Title: Trypanosoma cruzi TCDM_10698 (mannose-1-phosphate guanylyltransferase)

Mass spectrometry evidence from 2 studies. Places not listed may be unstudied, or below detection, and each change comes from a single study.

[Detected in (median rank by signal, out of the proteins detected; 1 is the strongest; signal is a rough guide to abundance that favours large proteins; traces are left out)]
- cultured cells (Trypanosoma cruzi with Rattus norvegicus) — rank 300 of 3100 (1 study)
- cultured cells — rank 580 of 3400 (2 studies, 360 to 790)

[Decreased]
- metacyclic trypomastigotes vs epimastigotes [Trypanosoma cruzi Sylvio X10 metacyclic trypomastigotes purified from culture vs Trypanosoma cruzi Sylvio X10 epimastigotes from axenic culture]: 1.6-fold (n=4)